# Haloferax volcanii cas6 (CRISPR-associated endoribonuclease Cas6) [D4GQN4]

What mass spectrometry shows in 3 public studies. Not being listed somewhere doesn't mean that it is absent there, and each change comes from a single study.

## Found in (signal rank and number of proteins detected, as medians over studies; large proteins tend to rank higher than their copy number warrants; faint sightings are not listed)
  cultured cells — #480 of 2100 (2 studies, 270 to 690)

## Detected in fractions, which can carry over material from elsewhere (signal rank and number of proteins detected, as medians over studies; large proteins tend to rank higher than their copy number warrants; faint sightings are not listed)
  cultured cells, soluble fraction — #160 of 2200 (1 study)
  cultured cells, membranes — #210 of 2200 (1 study)